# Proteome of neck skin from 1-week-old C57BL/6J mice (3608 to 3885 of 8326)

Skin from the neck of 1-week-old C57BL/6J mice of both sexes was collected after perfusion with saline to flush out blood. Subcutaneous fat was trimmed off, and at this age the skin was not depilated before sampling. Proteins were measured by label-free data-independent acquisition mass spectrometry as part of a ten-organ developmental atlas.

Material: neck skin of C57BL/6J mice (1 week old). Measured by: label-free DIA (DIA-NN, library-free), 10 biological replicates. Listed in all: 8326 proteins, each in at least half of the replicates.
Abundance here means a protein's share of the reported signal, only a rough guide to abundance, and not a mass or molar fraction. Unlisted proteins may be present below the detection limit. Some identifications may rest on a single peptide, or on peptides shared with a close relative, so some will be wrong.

Rank,Gene,Accession,Protein,Amount (ppm)
3608,Tbc1d17,Q8BYH7,TBC1 domain family member 17,21
3609,Mrpl53,Q9D1H8,Large ribosomal subunit protein mL53,21
3610,Vps18,Q8R307,Vacuolar protein sorting-associated protein 18 homolog,21
3611,Atrx,Q61687,Transcriptional regulator ATRX,21
3612,Gimap4,Q99JY3,GTPase IMAP family member 4,21
3613,Sptlc2,P97363,Serine palmitoyltransferase 2,21
3614,Cdc26,Q99JP4,Anaphase-promoting complex subunit CDC26,21
3615,Tmem63b,Q3TWI9,Mechanosensitive cation channel TMEM63B,21
3616,Klk8,Q61955,Kallikrein-8,21
3617,Cdc123,Q8CII2,Translation initiation factor eIF2 assembly protein,21
3618,Nectin1,Q9JKF6,Nectin-1,21
3619,Pdk2,Q9JK42,"[Pyruvate dehydrogenase (acetyl-transferring)] kinase isozyme 2, mitochondrial",21
3620,Mpp1,P70290,55 kDa erythrocyte membrane protein,21
3621,Tmem126a,Q9D8Y1,Transmembrane protein 126A,21
3622,Trim25,Q61510,E3 ubiquitin/ISG15 ligase TRIM25,21
3623,Papss2,O88428,Bifunctional 3'-phosphoadenosine 5'-phosphosulfate synthase 2,21
3624,Grk2,Q99MK8,Beta-adrenergic receptor kinase 1,21
3625,Diablo,Q9JIQ3,Diablo IAP-binding mitochondrial protein,21
3626,Cul4b,A2A432,Cullin-4B,21
3627,Lpar1,P61793,Lysophosphatidic acid receptor 1,21
3628,Acox3,Q9EPL9,Peroxisomal acyl-coenzyme A oxidase 3,21
3629,Eef2k,O08796,Eukaryotic elongation factor 2 kinase,21
3630,Tppp2,Q0P5Y3,Tubulin polymerization-promoting protein family member 2,21
3631,Mrps23,Q8VE22,Small ribosomal subunit protein mS23,21
3632,Slirp,Q9D8T7,"SRA stem-loop-interacting RNA-binding protein, mitochondrial",21
3633,Mrpl4,Q9DCU6,Large ribosomal subunit protein uL4m,21
3634,Decr2,Q9WV68,"Peroxisomal 2,4-dienoyl-CoA reductase [(3E)-enoyl-CoA-producing]",21
3635,Gtf2b,P62915,Transcription initiation factor IIB,21
3636,Slc25a22,Q9D6M3,Mitochondrial glutamate carrier 1,21
3637,Ube2o,Q6ZPJ3,(E3-independent) E2 ubiquitin-conjugating enzyme UBE2O,21
3638,Otulin,Q3UCV8,Ubiquitin thioesterase otulin,21
3639,Mia2,Q91ZV0,Melanoma inhibitory activity protein 2,21
3640,Exoc3,Q6KAR6,Exocyst complex component 3,21
3641,Mrps28,Q9CY16,Small ribosomal subunit protein bS1m,21
3642,Sumf2,Q8BPG6,Inactive C-alpha-formylglycine-generating enzyme 2,21
3643,Ly6c1,P0CW02,Lymphocyte antigen 6C1,21
3644,Col24a1,Q30D77,Collagen alpha-1(XXIV) chain,21
3645,Zbtb7a,O88939,Zinc finger and BTB domain-containing protein 7A,21
3646,Frk,Q922K9,Tyrosine-protein kinase FRK,21
3647,Epb41,P48193,Protein 4.1,21
3648,Fxr2,Q9WVR4,RNA-binding protein FXR2,21
3649,Mrpl50,Q8VDT9,Large ribosomal subunit protein mL50,21
3650,Pten,O08586,"Phosphatidylinositol 3,4,5-trisphosphate 3-phosphatase and dual-specificity protein phosphatase PTEN",21
3651,Armc1,Q9D7A8,Armadillo repeat-containing protein 1,21
3652,Mrpl28,Q9D1B9,Large ribosomal subunit protein bL28m,21
3653,Aga,Q64191,N(4)-(beta-N-acetylglucosaminyl)-L-asparaginase,21
3654,Gatd1,Q8BFQ8,Glutamine amidotransferase-like class 1 domain-containing protein 1,21
3655,Cfh,P06909,Complement factor H,21
3656,Gorasp1,Q91X51,Golgi reassembly-stacking protein 1,21
3657,Cfi,Q61129,Complement factor I,21
3658,Krtdap,Q3V2T4,Keratinocyte differentiation-associated protein,21
3659,Bckdhb,Q6P3A8,"2-oxoisovalerate dehydrogenase subunit beta, mitochondrial",21
3660,Heatr3,Q8BQM4,HEAT repeat-containing protein 3,21
3661,Gnb4,P29387,Guanine nucleotide-binding protein subunit beta-4,21
3662,Epha2,Q03145,Ephrin type-A receptor 2,21
3663,Rpia,P47968,Ribose-5-phosphate isomerase,21
3664,Pithd1,Q8BWR2,PITH domain-containing protein 1,21
3665,Rnf213,E9Q555,E3 ubiquitin-protein ligase RNF213,21
3666,Cdkn2c,Q60772,Cyclin-dependent kinase 4 inhibitor C,21
3667,Plcxd2,B2RXA1,PI-PLC X domain-containing protein 2,21
3668,Slc25a17,O70579,Peroxisomal membrane protein PMP34,21
3669,Lnpk,Q7TQ95,Endoplasmic reticulum junction formation protein lunapark,21
3670,Tbc1d10a,P58802,TBC1 domain family member 10A,21
3671,Mrps9,Q9D7N3,Small ribosomal subunit protein uS9m,21
3672,Deptor,Q570Y9,DEP domain-containing mTOR-interacting protein,21
3673,Ugt1a7,Q6ZQM8,UDP-glucuronosyltransferase 1A7,21
3674,Tapbp,Q9R233,Tapasin,21
3675,Txnl4a,P83877,Thioredoxin-like protein 4A,21
3676,Gtf3c4,Q8BMQ2,General transcription factor 3C polypeptide 4,21
3677,Cbr4,Q91VT4,3-oxoacyl-[acyl-carrier-protein] reductase,21
3678,Aldh5a1,Q8BWF0,"Succinate-semialdehyde dehydrogenase, mitochondrial",21
3679,Fech,P22315,"Ferrochelatase, mitochondrial",21
3680,Stk26,Q99JT2,Serine/threonine-protein kinase 26,21
3681,Cenpa,O35216,Histone H3-like centromeric protein A,21
3682,Rtf1,A2AQ19,RNA polymerase-associated protein RTF1 homolog,21
3683,Nup35,Q8R4R6,Nucleoporin NUP35,21
3684,Gsk3a,Q2NL51,Glycogen synthase kinase-3 alpha,21
3685,Serpinb7,Q9D695,Serpin B7,21
3686,Atp2b3,Q0VF55,Calcium-transporting ATPase,21
3687,Stx6,Q9JKK1,Syntaxin-6,21
3688,Sun1,Q9D666,SUN domain-containing protein 1,21
3689,Clp1,Q99LI9,Polyribonucleotide 5'-hydroxyl-kinase Clp1,21
3690,Pcid2,Q8BFV2,PCI domain-containing protein 2,21
3691,Trim16,Q99PP9,Tripartite motif-containing protein 16,21
3692,Prkag1,O54950,5'-AMP-activated protein kinase subunit gamma-1,21
3693,Jagn1,Q5XKN4,Protein jagunal homolog 1,21
3694,Polr2i,P60898,DNA-directed RNA polymerase II subunit RPB9,21
3695,Babam2,Q8K3W0,BRISC and BRCA1-A complex member 2,21
3696,Xrcc3,Q9CXE6,DNA repair protein XRCC3,21
3697,Pla2g4e,Q50L42,Cytosolic phospholipase A2 epsilon,21
3698,Alox12,P39655,Polyunsaturated fatty acid lipoxygenase ALOX12,21
3699,Ric8a,Q3TIR3,Chaperone Ric-8A,21
3700,Rbbp5,Q8BX09,Retinoblastoma-binding protein 5,21
3701,Aspscr1,Q8VBT9,Tether containing UBX domain for GLUT4,20
3702,Lnx1,O70263,E3 ubiquitin-protein ligase LNX,20
3703,Ccdc12,Q8R344,Coiled-coil domain-containing protein 12,20
3704,Gosr2,O35166,Golgi SNAP receptor complex member 2,20
3705,Msi2,Q920Q6,RNA-binding protein Musashi homolog 2,20
3706,Vps33a,Q9D2N9,Vacuolar protein sorting-associated protein 33A,20
3707,FRRS1,Q8K385,Ferric-chelate reductase 1,20
3708,Nol9,Q3TZX8,Polynucleotide 5'-hydroxyl-kinase NOL9,20
3709,Clic6,Q8BHB9,Chloride intracellular channel protein 6,20
3710,Rala,P63321,Ras-related protein Ral-A,20
3711,Emb,P21995,Embigin,20
3712,Cnot9,Q9JKY0,CCR4-NOT transcription complex subunit 9,20
3713,Sec61g,P60060,Protein transport protein Sec61 subunit gamma,20
3714,Cadps,Q80TJ1,Calcium-dependent secretion activator 1,20
3715,Btaf1,E9QAE3,B-TFIID TATA-box-binding protein-associated factor 1,20
3716,Tcf7,Q00417,Transcription factor 7,20
3717,Cdc40,Q9DC48,Pre-mRNA-processing factor 17,20
3718,Spg21,Q9CQC8,Maspardin,20
3719,Ca5b,Q9QZA0,"Carbonic anhydrase 5B, mitochondrial",20
3720,Rbm5,Q91YE7,RNA-binding protein 5,20
3721,Tns3,Q5SSZ5,Tensin-3,20
3722,Fam3c,Q91VU0,Protein FAM3C,20
3723,Gvin1,Q80SU7,Interferon-induced very large GTPase 1,20
3724,Trappc11,B2RXC1,Trafficking protein particle complex subunit 11,20
3725,Cd82,P40237,CD82 antigen,20
3726,Otub2,Q9CQX0,Ubiquitin thioesterase OTUB2,20
3727,Slc12a1,P55014,Solute carrier family 12 member 1,20
3728,Q8C3W1,Q8C3W1,Uncharacterized protein C1orf198 homolog,20
3729,Alg2,Q9DBE8,"Alpha-1,3/1,6-mannosyltransferase ALG2",20
3730,Rwdd4,Q9CPR1,RWD domain-containing protein 4,20
3731,Rps6ka1,P18653,Ribosomal protein S6 kinase alpha-1,20
3732,Myoz2,Q9JJW5,Myozenin-2,20
3733,Fam234a,Q8C0Z1,Protein FAM234A,20
3734,Strn4,P58404,Striatin-4,20
3735,Parl,Q5XJY4,"Presenilin-associated rhomboid-like protein, mitochondrial",20
3736,Isy1,Q69ZQ2,Pre-mRNA-splicing factor ISY1 homolog,20
3737,Myo5c,E9Q1F5,Myosin VC,20
3738,Polr2h,Q923G2,"DNA-directed RNA polymerases I, II, and III subunit RPABC3",20
3739,Utp15,Q8C7V3,U3 small nucleolar RNA-associated protein 15 homolog,20
3740,Nfkb1,P25799,Nuclear factor NF-kappa-B p105 subunit,20
3741,Shc1,P98083,SHC-transforming protein 1,20
3742,Dpp9,Q8BVG4,Dipeptidyl peptidase 9,20
3743,Stag1,Q9D3E6,Cohesin subunit SA-1,20
3744,Lactb2,Q99KR3,Endoribonuclease LACTB2,20
3745,Cdk6,Q64261,Cyclin-dependent kinase 6,20
3746,Mboat7,Q8CHK3,Membrane-bound acylglycerophosphatidylinositol O-acyltransferase MBOAT7,20
3747,Limd1,Q9QXD8,LIM domain-containing protein 1,20
3748,Fermt1,P59113,Fermitin family homolog 1,20
3749,Acp7,Q8BX37,Acid phosphatase type 7,20
3750,Rigi,Q6Q899,Antiviral innate immune response receptor RIG-I,20
3751,Rpf2,Q9JJ80,Ribosome production factor 2 homolog,20
3752,Inf2,Q0GNC1,Inverted formin-2,20
3753,Morf4l2,Q9R0Q4,Mortality factor 4-like protein 2,20
3754,Fam177a1,Q8BR63,Protein FAM177A1,20
3755,Gcc1,Q9D4H2,GRIP and coiled-coil domain-containing protein 1,20
3756,Hccs,P53702,Holocytochrome c-type synthase,20
3757,Serpind1,P49182,Heparin cofactor 2,20
3758,Mag,P20917,Myelin-associated glycoprotein,20
3759,Bcas3,Q8CCN5,BCAS3 microtubule associated cell migration factor,20
3760,Mme,Q61391,Neprilysin,20
3761,Sqor,Q9R112,"Sulfide:quinone oxidoreductase, mitochondrial",20
3762,Rad50,P70388,DNA repair protein RAD50,20
3763,Rock1,P70335,Rho-associated protein kinase 1,20
3764,Trappc6b,Q9D289,Trafficking protein particle complex subunit 6B,20
3765,Rnf185,Q91YT2,E3 ubiquitin-protein ligase RNF185,20
3766,L3hypdh,Q9CXA2,Trans-L-3-hydroxyproline dehydratase,20
3767,Mbd2,Q9Z2E1,Methyl-CpG-binding domain protein 2,20
3768,Smap2,Q7TN29,Stromal membrane-associated protein 2,20
3769,Ptpn9,O35239,Tyrosine-protein phosphatase non-receptor type 9,20
3770,Erlin1,Q91X78,Erlin-1,20
3771,Polr1c,P52432,DNA-directed RNA polymerases I and III subunit RPAC1,20
3772,Dffa,O54786,DNA fragmentation factor subunit alpha,20
3773,Abcc1,O35379,Multidrug resistance-associated protein 1,20
3774,Sms,P97355,Spermine synthase,20
3775,Gopc,Q8BH60,Golgi-associated PDZ and coiled-coil motif-containing protein,20
3776,Necap1,Q9CR95,Adaptin ear-binding coat-associated protein 1,20
3777,Sephs2,P97364,"Selenide, water dikinase 2",20
3778,Usp24,B1AY13,Ubiquitin carboxyl-terminal hydrolase 24,20
3779,Susd1,E9Q3H4,Sushi domain-containing 1,20
3780,Sidt2,Q8CIF6,SID1 transmembrane family member 2,20
3781,Hnrnph3,D3Z3N4,Heterogeneous nuclear ribonucleoprotein H3,20
3782,Ca4,Q64444,Carbonic anhydrase 4,20
3783,Mtor,Q9JLN9,Serine/threonine-protein kinase mTOR,20
3784,Klc4,Q9DBS5,Kinesin light chain 4,20
3785,Tlcd1,Q99JT6,TLC domain-containing protein 1,20
3786,Mettl7a1,Q8C6B0,Methyltransferase-like 7A1,20
3787,Prp4k,Q61136,Serine/threonine-protein kinase PRP4 homolog,20
3788,Trappc1,Q5NCF2,Trafficking protein particle complex subunit 1,20
3789,Ampd2,Q9DBT5,AMP deaminase 2,20
3790,Oxa1l,Q8BGA9,Mitochondrial inner membrane protein OXA1L,20
3791,Arhgap18,Q8K0Q5,Rho GTPase-activating protein 18,20
3792,Plvap,Q91VC4,Plasmalemma vesicle-associated protein,20
3793,Dusp3,Q9D7X3,Dual specificity protein phosphatase 3,20
3794,Epdr1,Q99M71,Mammalian ependymin-related protein 1,20
3795,Eif4g3,Q80XI3,Eukaryotic translation initiation factor 4 gamma 3,19
3796,Ube2c,Q9D1C1,Ubiquitin-conjugating enzyme E2 C,19
3797,Cnot6l,Q8VEG6,CCR4-NOT transcription complex subunit 6-like,19
3798,Ctnna2,Q61301,Catenin alpha-2,19
3799,Tppp,Q7TQD2,Tubulin polymerization-promoting protein,19
3800,Rpl7l1,Q9D8M4,Large ribosomal subunit protein uL30-like 1,19
3801,Gigyf2,Q6Y7W8,GRB10-interacting GYF protein 2,19
3802,Ddx47,Q9CWX9,Probable ATP-dependent RNA helicase DDX47,19
3803,Naa35,Q6PHQ8,"N-alpha-acetyltransferase 35, NatC auxiliary subunit",19
3804,Pacsin3,Q99JB8,Protein kinase C and casein kinase II substrate protein 3,19
3805,Nip7,Q9CXK8,60S ribosome subunit biogenesis protein NIP7 homolog,19
3806,Crybg2,A0A2I3BQG2,Crystallin beta-gamma domain-containing 2,19
3807,Tpte,G5E8H5,Transmembrane phosphatase with tensin homology,19
3808,Cand2,Q6ZQ73,Cullin-associated NEDD8-dissociated protein 2,19
3809,Prnp,P04925,Major prion protein,19
3810,Mrpl19,Q9D338,Large ribosomal subunit protein bL19m,19
3811,Smad4,P97471,Mothers against decapentaplegic homolog 4,19
3812,Pkn1,P70268,Serine/threonine-protein kinase N1,19
3813,Ctsf,Q9R013,Cathepsin F,19
3814,Polr2j,O08740,DNA-directed RNA polymerase II subunit RPB11,19
3815,Fam98a,Q3TJZ6,Protein FAM98A,19
3816,Prdm8,Q8BZ97,PR domain zinc finger protein 8,19
3817,Exoc1,Q8R3S6,Exocyst complex component 1,19
3818,Pawr,Q925B0,PRKC apoptosis WT1 regulator protein,19
3819,Nudt14,Q9D142,Uridine diphosphate glucose pyrophosphatase NUDT14,19
3820,Itch,Q8C863,E3 ubiquitin-protein ligase Itchy,19
3821,mt-Nd2,P03893,NADH-ubiquinone oxidoreductase chain 2,19
3822,Map3k5,O35099,Mitogen-activated protein kinase kinase kinase 5,19
3823,Matn2,O08746,Matrilin-2,19
3824,Atp2c2,A7L9Z8,Calcium-transporting ATPase type 2C member 2,19
3825,Ubqln4,Q99NB8,Ubiquilin-4,19
3826,Ftsj3,Q9DBE9,pre-rRNA 2'-O-ribose RNA methyltransferase FTSJ3,19
3827,Faah,O08914,Fatty-acid amide hydrolase 1,19
3828,Aadac,Q99PG0,Arylacetamide deacetylase,19
3829,Emc4,Q9CZX9,ER membrane protein complex subunit 4,19
3830,Crebbp,P45481,Histone lysine acetyltransferase CREBBP,19
3831,Ints7,Q7TQK1,Integrator complex subunit 7,19
3832,Kcnc2,Q14B80,Voltage-gated potassium channel KCNC2,19
3833,Rab12,P35283,Ras-related protein Rab-12,19
3834,Lamb3,Q61087,Laminin subunit beta-3,19
3835,Hspa13,Q8BM72,Heat shock 70 kDa protein 13,19
3836,Itsn2,Q9Z0R6,Intersectin-2,19
3837,Nudcd3,Q8R1N4,NudC domain-containing protein 3,19
3838,Glipr2,Q9CYL5,Golgi-associated plant pathogenesis-related protein 1,19
3839,Apob,E9Q414,Apolipoprotein B-100,19
3840,Sptlc1,O35704,Serine palmitoyltransferase 1,19
3841,Cd163,Q2VLH6,Scavenger receptor cysteine-rich type 1 protein M130,19
3842,Xrn1,P97789,5'-3' exoribonuclease 1,19
3843,Q8WUR0,Q8WUR0,Protein C19orf12 homolog,19
3844,Mtmr2,Q9Z2D1,"Phosphatidylinositol-3,5-bisphosphate 3-phosphatase MTMR2",19
3845,Trip11,E9Q512,Thyroid hormone receptor interactor 11,19
3846,Trir,Q9D735,Telomerase RNA component interacting RNase,19
3847,Ylpm1,Q9R0I7,YLP motif-containing protein 1,19
3848,Snap47,Q8R570,Synaptosomal-associated protein 47,19
3849,Las1l,A2BE28,Ribosomal biogenesis protein LAS1L,19
3850,Mrps7,Q80X85,Small ribosomal subunit protein uS7m,19
3851,Gnpda2,Q9CRC9,Glucosamine-6-phosphate deaminase 2,19
3852,Ltn1,Q6A009,E3 ubiquitin-protein ligase listerin,19
3853,Icam1,P13597,Intercellular adhesion molecule 1,19
3854,Cracdl,E9Q3M9,Capping protein-inhibiting regulator of actin-like,19
3855,Mrps31,Q61733,Small ribosomal subunit protein mS31,19
3856,Dnajc19,Q9CQV7,Mitochondrial import inner membrane translocase subunit TIM14,19
3857,Surf6,P70279,Surfeit locus protein 6,19
3858,Mrps6,P58064,Small ribosomal subunit protein bS6m,19
3859,Gulp1,Q8K2A1,PTB domain-containing engulfment adapter protein 1,19
3860,Dpysl4,O35098,Dihydropyrimidinase-related protein 4,19
3861,Irf4,Q64287,Interferon regulatory factor 4,19
3862,Akr1c14,Q91WT7,3-alpha-hydroxysteroid dehydrogenase type 1,19
3863,Bri3bp,Q8BXV2,BRI3-binding protein,19
3864,Smpd4,Q6ZPR5,Sphingomyelin phosphodiesterase 4,19
3865,Thoc5,Q8BKT7,THO complex subunit 5 homolog,19
3866,Mrfap1,Q9CQL7,MORF4 family-associated protein 1,19
3867,Rnf126,Q91YL2,E3 ubiquitin-protein ligase RNF126,19
3868,Nob1,Q8BW10,RNA-binding protein NOB1,19
3869,Pltp,P55065,Phospholipid transfer protein,19
3870,Pus1,Q9WU56,Pseudouridylate synthase 1 homolog,19
3871,Pex39,Q9D727,Peroxisomal biogenesis factor 39,19
3872,Igkv10-96,A0A140T8M1,Immunoglobulin kappa variable 10-96,19
3873,Mrps18a,Q99N85,Large ribosomal subunit protein mL66,19
3874,Strbp,Q91WM1,Spermatid perinuclear RNA-binding protein,19
3875,Dhdh,Q9DBB8,"Trans-1,2-dihydrobenzene-1,2-diol dehydrogenase",19
3876,Wdr3,Q8BHB4,WD repeat-containing protein 3,19
3877,Scyl2,Q8CFE4,SCY1-like protein 2,19
3878,Pnpt1,Q8K1R3,"Polyribonucleotide nucleotidyltransferase 1, mitochondrial",19
3879,Vwa8,Q8CC88,von Willebrand factor A domain-containing protein 8,19
3880,Sltm,Q8CH25,SAFB-like transcription modulator,19
3881,Ebna1bp2,Q9D903,Probable rRNA-processing protein EBP2,19
3882,Lpcat2,Q8BYI6,Lysophosphatidylcholine acyltransferase 2,19
3883,Atp2c1,Q80XR2,Calcium-transporting ATPase type 2C member 1,19
3884,Ascc3,E9PZJ8,Activating signal cointegrator 1 complex subunit 3,19
3885,Rab27a,Q9ERI2,Ras-related protein Rab-27A,19